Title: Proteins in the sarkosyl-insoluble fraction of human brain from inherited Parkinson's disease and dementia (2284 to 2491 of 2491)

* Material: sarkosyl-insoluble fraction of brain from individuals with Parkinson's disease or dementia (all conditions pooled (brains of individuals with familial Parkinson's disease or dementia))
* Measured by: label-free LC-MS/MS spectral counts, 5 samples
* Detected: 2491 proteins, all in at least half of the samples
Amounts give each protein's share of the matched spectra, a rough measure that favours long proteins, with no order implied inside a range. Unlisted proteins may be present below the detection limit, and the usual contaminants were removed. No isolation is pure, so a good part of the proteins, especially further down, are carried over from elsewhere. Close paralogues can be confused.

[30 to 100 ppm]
* ATP-binding cassette sub-family E member 1 (ABCE1): annotated in: cytoplasm and mitochondrion
* Apoptotic chromatin condensation inducer in the nucleus (ACIN1): annotated in: nucleus and nucleoplasm
* Acetyl-coenzyme A synthetase, cytoplasmic (ACSS2): annotated in: cytoplasm and cytosol
* Beta-centractin (ACTR1B): annotated in: cytoplasm and cytoskeleton
* Adipose-secreted signaling protein (ADISSP): annotated in: secreted
* Allograft inflammatory factor 1-like (AIF1L): annotated in: cytoplasm and cytoskeleton
* A-kinase anchor protein 8-like (AKAP8L): annotated in: nucleus and pml body
* 5-aminolevulinate synthase, non-specific, mitochondrial (ALAS1): annotated in: mitochondrion
* Aldehyde dehydrogenase family 3 member A2 (ALDH3A2): annotated in: microsome membrane and endoplasmic reticulum
* Aminomethyltransferase, mitochondrial (AMT): annotated in: mitochondrion
* Ankyrin repeat and LEM domain-containing protein 2 (ANKLE2): annotated in: endoplasmic reticulum
* Serine/threonine-protein phosphatase 6 regulatory ankyrin repeat subunit A (ANKRD28): annotated in: nucleus and nucleoplasm
* Annexin A11 (ANXA11): annotated in: cytoplasm and melanosome
* Annexin A7 (ANXA7)
* Amyloid beta precursor like protein 1 (APLP1): annotated in: cell membrane and cytoplasm
* MICOS complex subunit MIC27 (APOOL): annotated in: mitochondrion
* Brefeldin A-inhibited guanine nucleotide-exchange protein 2 (ARFGEF2): annotated in: cytoplasm and membrane
* ADP-ribosylation factor-like protein 15 (ARL15)
* ADP-ribosylation factor-like protein 2 (ARL2): annotated in: mitochondrion and cytoplasm
* ADP-ribosylation factor-like protein 6-interacting protein 4 (ARL6IP4): annotated in: nucleus and nucleolus
* Beta-arrestin-2 (ARRB2): annotated in: cytoplasm and nucleus
* Ankyrin repeat and SOCS box protein 1 (ASB1): annotated in: cytoplasm
* BBSome complex member BBS7 (BBS7): annotated in: cell projection and cilium membrane
* bMERB domain-containing protein 1 (BMERB1)
* eIF5-mimic protein 2 (BZW1)
* Phospholipid transfer protein C2CD2L (C2CD2L): annotated in: endoplasmic reticulum and cell membrane
* Protein C3orf33 (C3orf33): annotated in: membrane and secreted
* Multifunctional protein CAD (CAD): annotated in: cytoplasm and nucleus
* Calpain-5 (CAPN5)
* Ceramide transfer protein (CERT1): annotated in: cytoplasm and Golgi
* Coiled-coil-helix-coiled-coil-helix domain-containing protein 2 (CHCHD2): annotated in: nucleus and mitochondrion
* Charged multivesicular body protein 1a (CHMP1A): annotated in: cytoplasm and endosome membrane
* Chloride intracellular channel protein 1 (CLIC1): annotated in: nucleus and cytoplasm
* Collagen alpha-1(XVI) chain (COL16A1): annotated in: secreted and extracellular space
* Coatomer subunit epsilon (COPE): annotated in: cytoplasm and Golgi
* COP9 signalosome complex subunit 4 (COPS4): annotated in: cytoplasm and nucleus
* Atypical kinase COQ8B, mitochondrial (COQ8B): annotated in: mitochondrion and cytoplasm
* Copine-4 (CPNE4)
* Crooked neck-like protein 1 (CRNKL1): annotated in: nucleus
* Cullin-4B (CUL4B): annotated in: cytoplasm and nucleus
* Cytochrome b5 (CYB5A): annotated in: endoplasmic reticulum and microsome membrane
* ATP-dependent RNA helicase DDX39A (DDX39A): annotated in: nucleus and cytoplasm
* DnaJ homolog subfamily C member 8 (DNAJC8): annotated in: nucleus
* Cytoplasmic dynein 1 light intermediate chain 1 (DYNC1LI1): annotated in: cytoplasm and chromosome
* Protein EFR3 homolog B (EFR3B): annotated in: cell membrane and cytoplasm
* Epidermal growth factor receptor (EGFR): annotated in: cell membrane and endoplasmic reticulum
* Eukaryotic translation initiation factor 2A (EIF2A)
* Eukaryotic translation initiation factor 4B (EIF4B)
* Eukaryotic translation initiation factor 4E (EIF4E): annotated in: cytoplasm and p-body
* Eukaryotic translation initiation factor 4 gamma 3 (EIF4G3)
* Ectopic P granules protein 5 homolog (EPG5): annotated in: cytoplasm and perinuclear region
* Ephrin type-A receptor 4 (EPHA4): annotated in: cell membrane and cell projection
* Receptor tyrosine-protein kinase erbB-4 (ERBB4): annotated in: cell membrane and nucleus
* Endoplasmic reticulum resident protein 29 (ERP29): annotated in: endoplasmic reticulum and melanosome
* Exocyst complex component 1 (EXOC1): annotated in: midbody and midbody ring
* FAS-associated factor 1 (FAF1): annotated in: nucleus
* FERM, ARHGEF and pleckstrin domain-containing protein 2 (FARP2)
* Fermitin family homolog 2 (FERMT2): annotated in: cytoplasm and cell cortex
* Peptidyl-prolyl cis-trans isomerase FKBP2 (FKBP2): annotated in: endoplasmic reticulum
* FERM domain-containing protein 4A (FRMD4A): annotated in: cytoplasm and cytoskeleton
* FUN14 domain-containing protein 2 (FUNDC2): annotated in: mitochondrion and nucleus
* N-acetylgalactosamine kinase (GALK2)
* Stalled ribosome sensor GCN1 (GCN1): annotated in: cytoplasm
* Ganglioside-induced differentiation-associated protein 1-like 1 (GDAP1L1)
* GMP synthase [glutamine-hydrolyzing] (GMPS): annotated in: cytoplasm and cytosol
* Golgin subfamily A member 2 (GOLGA2): annotated in: Golgi and endoplasmic reticulum
* Glutathione peroxidase 1 (GPX1): annotated in: cytoplasm and mitochondrion
* Growth factor receptor-bound protein 10 (GRB10): annotated in: cytoplasm
* Glutamate receptor ionotropic, NMDA 2A (GRIN2A): annotated in: cell projection and dendritic spine
* Glycogen synthase kinase-3 alpha (GSK3A)
* Glycogen [starch] synthase, muscle (GYS1)
* Protein deacetylase HDAC6 (HDAC6): annotated in: cytoplasm and cytoskeleton
* Histamine N-methyltransferase (HNMT): annotated in: cytoplasm
* Hippocalcin-like protein 4 (HPCAL4)
* Hemopexin (HPX): annotated in: secreted
* Antiviral innate immune response effector IFIT1 (IFIT1): annotated in: cytoplasm
* Inositol polyphosphate-5-phosphatase A (INPP5A): annotated in: cell membrane and cell projection
* Inositol polyphosphate 5-phosphatase K (INPP5K): annotated in: endoplasmic reticulum and cytoplasm
* Insulin receptor substrate 2 (IRS2): annotated in: cytoplasm and cytosol
* T-cell immunomodulatory protein (ITFG1): annotated in: secreted and membrane
* KN motif and ankyrin repeat domain-containing protein 2 (KANK2): annotated in: cytoplasm and mitochondrion
* Kinesin-like protein KIF21B (KIF21B): annotated in: cytoplasm and cytoskeleton
* Importin subunit alpha-3 (KPNA4): annotated in: cytoplasm and nucleus
* Galectin-related protein (LGALSL)
* Leucine-rich glioma-inactivated protein 1 (LGI1): annotated in: secreted and synapse
* Endoplasmic reticulum junction formation protein lunapark (LNPK): annotated in: endoplasmic reticulum
* Latent-transforming growth factor beta-binding protein 1 (LTBP1): annotated in: secreted and extracellular space
* Mitogen-activated protein kinase kinase kinase kinase 4 (MAP4K4): annotated in: cytoplasm
* MAP6 domain-containing protein 1 (MAP6D1): annotated in: Golgi and cytoplasm
* Methyl-CpG-binding protein 2 (MECP2): annotated in: nucleus
* Uroporphyrinogen-III synthase (Mgu): annotated in: cytoplasm and cytosol
* MOB-like protein phocein (MOB4): annotated in: cytoplasm and perinuclear region
* Large ribosomal subunit protein bL27m (MRPL27): annotated in: mitochondrion
* Large ribosomal subunit protein uL3m (MRPL3): annotated in: mitochondrion
* Large ribosomal subunit protein mL38 (MRPL38): annotated in: mitochondrion
* Small ribosomal subunit protein mS31 (MRPS31): annotated in: mitochondrion
* Small ribosomal subunit protein mS35 (MRPS35): annotated in: mitochondrion
* RNA-binding protein Musashi homolog 2 (MSI2): annotated in: cytoplasm
* Mitochondrial peptide methionine sulfoxide reductase (MSRA): annotated in: mitochondrion and cytoplasm
* Phosphatidylinositol-3,5-bisphosphate 3-phosphatase MTMR2 (MTMR2): annotated in: cytoplasm and early endosome membrane
* Phosphatidylinositol-3-phosphate phosphatase MTMR7 (MTMR7): annotated in: cytoplasm and endomembrane system
* Multivesicular body subunit 12B (MVB12B): annotated in: endosome and late endosome membrane
* E3 ubiquitin-protein ligase MYCBP2 (MYCBP2): annotated in: nucleus and cell projection
* Unconventional myosin-Ic (MYO1C): annotated in: cytoplasm and nucleus
* Acyl carrier protein, mitochondrial (NDUFAB1): annotated in: mitochondrion
* NADH dehydrogenase [ubiquinone] 1 beta subcomplex subunit 7 (NDUFB7): annotated in: mitochondrion
* NADH dehydrogenase [ubiquinone] 1 beta subcomplex subunit 9 (NDUFB9): annotated in: mitochondrion
* E3 ubiquitin-protein ligase NEURL1 (NEURL1): annotated in: cytoplasm and perinuclear region
* NFU1 iron-sulfur cluster scaffold homolog, mitochondrial (NFU1): annotated in: mitochondrion and cytoplasm
* NHL repeat-containing protein 2 (NHLRC2): annotated in: cytoplasm and cytosol
* Nicotinamide/nicotinic acid mononucleotide adenylyltransferase 3 (NMNAT3): annotated in: mitochondrion
* Nitric oxide-associated protein 1 (NOA1): annotated in: mitochondrion
* Nucleolar protein 58 (NOP58): annotated in: nucleus and nucleolus
* Nuclear receptor-binding protein (NRBP1): annotated in: cytoplasm and cell cortex
* NUAK family SNF1-like kinase 1 (NUAK1): annotated in: nucleus and cytoplasm
* Tudor-interacting repair regulator protein (NUDT16L1): annotated in: nucleus
* Protein numb homolog (NUMB): annotated in: cell membrane and endosome membrane
* NACHT and WD repeat domain-containing protein 2 (NWD2)
* Oxysterol-binding protein-related protein 9 (OSBPL9): annotated in: late endosome membrane and Golgi
* Mitochondrial import inner membrane translocase subunit TIM16 (PAM16): annotated in: mitochondrion
* Poly(rC)-binding protein 2 (PCBP2): annotated in: nucleus and cytoplasm
* Protocadherin-9 (PCDH9): annotated in: cell membrane
* PDZ and LIM domain protein 7 (PDLIM7): annotated in: cytoplasm and cytoskeleton
* PDZ domain-containing protein 2 (PDZD2): annotated in: nucleus and cytoplasm
* PDZ domain-containing protein 4 (PDZD4): annotated in: cytoplasm and cell cortex
* Prefoldin subunit 6 (PFDN6)
* Glycerol-3-phosphate phosphatase (PGP)
* PHD finger protein 6 (PHF6): annotated in: nucleus and nucleolus
* PH domain leucine-rich repeat-containing protein phosphatase 1 (PHLPP1): annotated in: cytoplasm and membrane
* PRKCA-binding protein (PICK1): annotated in: cytoplasm and perinuclear region
* Membrane-associated phosphatidylinositol transfer protein 2 (PITPNM2): annotated in: endomembrane system
* E3 ubiquitin-protein ligase Praja-2 (PJA2): annotated in: cytoplasm and cell membrane
* Calcium/calmodulin-dependent protein kinase type 1B (PNCK): annotated in: cytoplasm and nucleus
* Podocalyxin (PODXL): annotated in: apical cell membrane and cell projection
* DNA polymerase subunit gamma-1 (POLG): annotated in: mitochondrion
* Serum paraoxonase/arylesterase 2 (PON2): annotated in: membrane
* Inorganic pyrophosphatase 2, mitochondrial (PPA2): annotated in: mitochondrion
* Phosphopantothenate--cysteine ligase (PPCS)
* Protein phosphatase 1A (PPM1A): annotated in: nucleus and cytoplasm
* Serine/threonine-protein phosphatase PP1-alpha catalytic subunit (PPP1CA): annotated in: cytoplasm and nucleus
* Protein phosphatase 1 regulatory subunit 12B (PPP1R12B): annotated in: cytoplasm and cytoskeleton
* Protein phosphatase 1 regulatory subunit 12C (PPP1R12C): annotated in: cytoplasm and cytoskeleton
* Protein phosphatase 1 regulatory subunit 14A (PPP1R14A): annotated in: cytoplasm
* Serine/threonine-protein phosphatase 4 regulatory subunit 4 (PPP4R4): annotated in: cytoplasm
* 5'-AMP-activated protein kinase catalytic subunit alpha-1 (PRKAA1): annotated in: cytoplasm and nucleus
* Protein prune homolog 2 (PRUNE2): annotated in: cytoplasm
* Proteasome subunit beta type-8 (PSMB8): annotated in: cytoplasm and nucleus
* 26S proteasome non-ATPase regulatory subunit 13 (PSMD13)
* Polypyrimidine tract-binding protein 3 (PTBP3)
* Tyrosine-protein phosphatase non-receptor type 6 (PTPN6): annotated in: cytoplasm and nucleus
* Receptor-type tyrosine-protein phosphatase kappa (PTPRK): annotated in: cell junction and adherens junction
* Nicotinate-nucleotide pyrophosphorylase [carboxylating] (QPRT)
* Ras-related protein Rab-15 (RAB15): annotated in: cell membrane
* Arginine--tRNA ligase, cytoplasmic (RARS1): annotated in: cytoplasm and cytosol
* Ras GTPase-activating protein 2 (RASA2): annotated in: cytoplasm and perinuclear region
* Ras GTPase-activating protein 3 (RASA3): annotated in: cell membrane
* RNA-binding protein 12 (RBM12): annotated in: nucleus
* Regulating synaptic membrane exocytosis protein 2 (RIMS2): annotated in: cell membrane and synapse
* Regulating synaptic membrane exocytosis protein 4 (RIMS4): annotated in: synapse
* Ras and Rab interactor 1 (RIN1): annotated in: cytoplasm and membrane
* Large ribosomal subunit protein eL13 (RPL13): annotated in: cytoplasm
* Large ribosomal subunit protein eL14 (RPL14): annotated in: cytoplasm
* Large ribosomal subunit protein uL30 (RPL7): annotated in: cytoplasm
* Arginine/serine-rich coiled-coil protein 2 (RSRC2)
* Ryanodine receptor 2 (RYR2): annotated in: sarcoplasmic reticulum membrane
* Protein S100-A13 (S100A13): annotated in: cytoplasm and secreted
* Vesicle-trafficking protein SEC22b (SEC22B): annotated in: endoplasmic reticulum and Golgi
* Protein adenylyltransferase SelO, mitochondrial (SELENOO): annotated in: mitochondrion
* Sestrin-1 (SESN1): annotated in: nucleus and cytoplasm
* Small G protein signaling modulator 1 (SGSM1): annotated in: Golgi and cytoplasmic vesicle membrane
* Solute carrier family 12 member 6 (SLC12A6): annotated in: cell membrane and basolateral cell membrane
* Monocarboxylate transporter 1 (SLC16A1): annotated in: cell membrane and basolateral cell membrane
* Neutral amino acid transporter A (SLC1A4): annotated in: membrane and melanosome
* Sodium- and chloride-dependent GABA transporter 1 (SLC6A1): annotated in: cell membrane and presynapse
* SWI/SNF-related matrix-associated actin-dependent regulator of chromatin subfamily A member 5 (SMARCA5): annotated in: nucleus and chromosome
* Syntaphilin (SNPH): annotated in: membrane and synapse
* Sorting nexin-30 (SNX30): annotated in: early endosome membrane
* Protein spire homolog 1 (SPIRE1): annotated in: cytoplasm and cytoskeleton
* Signal recognition particle subunit SRP54 (SRP54): annotated in: nucleus and cytoplasm
* Signal recognition particle subunit SRP68 (SRP68): annotated in: cytoplasm and nucleus
* Activated RNA polymerase II transcriptional coactivator p15 (SUB1): annotated in: nucleus
* Succinyl-CoA:glutarate CoA-transferase (SUGCT): annotated in: mitochondrion
* Synaptopodin (SYNPO): annotated in: cytoplasm and cytoskeleton
* Synaptotagmin-like protein 2 (SYTL2): annotated in: cytoplasm and cell membrane
* Tubulin-specific chaperone cofactor E-like protein (TBCEL): annotated in: cytoplasm and cytoskeleton
* T-box brain protein 1 (TBR1): annotated in: nucleus
* T-cell activation inhibitor, mitochondrial (TCAIM): annotated in: mitochondrion
* Transforming growth factor-beta-induced protein ig-h3 (TGFBI): annotated in: secreted and extracellular space
* Trans-Golgi network integral membrane protein 2 (TGOLN2): annotated in: cell membrane and Golgi
* Thymidine kinase 2, mitochondrial (TK2): annotated in: mitochondrion
* Transportin-3 (TNPO3): annotated in: nucleus and cytoplasm
* Tripeptidyl-peptidase 2 (TPP2): annotated in: cytoplasm and nucleus
* TNF receptor-associated factor 2 (TRAF2): annotated in: cytoplasm
* E3 ubiquitin-protein ligase TRAF7 (TRAF7): annotated in: cytoplasmic vesicle and cytoplasm
* CCA tRNA nucleotidyltransferase 1, mitochondrial (TRNT1): annotated in: mitochondrion and cytoplasm
* Tumor susceptibility gene 101 protein (TSG101): annotated in: cytoplasm and early endosome membrane
* Thiosulfate sulfurtransferase (TST): annotated in: mitochondrion
* Thioredoxin domain-containing protein 12 (TXNDC12): annotated in: endoplasmic reticulum
* Ubiquitin-conjugating enzyme E2 L3 (UBE2L3): annotated in: nucleus and cytoplasm
* Ubiquitin carboxyl-terminal hydrolase 8 (USP8): annotated in: cytoplasm and nucleus
* Vesicle-associated membrane protein 1 (VAMP1): annotated in: cytoplasmic vesicle and secretory vesicle
* Vacuolar protein sorting-associated protein 53 homolog (VPS53): annotated in: Golgi and endosome membrane
* WD repeat-containing protein 81 (WDR81): annotated in: early endosome membrane and late endosome membrane
* Zinc finger C2HC domain-containing protein 1A (ZC2HC1A)
* Zinc finger CCCH domain-containing protein 18 (ZC3H18): annotated in: nucleus
* Zinc finger FYVE domain-containing protein 21 (ZFYVE21): annotated in: cell junction and focal adhesion
* Zinc finger FYVE domain-containing protein 9 (ZFYVE9): annotated in: cytoplasm and early endosome membrane
* Zinc finger MYM-type protein 2 (ZMYM2): annotated in: nucleus